CLMN (Calmin), Macaca fascicularis

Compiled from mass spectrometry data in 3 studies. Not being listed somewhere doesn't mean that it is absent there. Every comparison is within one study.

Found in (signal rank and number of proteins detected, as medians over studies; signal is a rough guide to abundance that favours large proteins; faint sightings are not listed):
- sperm	rank 280 of 1500 (1 study)
- liver	rank 2600 of 4300 (1 study)
- cerebral cortex	rank 3700 of 5300 (1 study)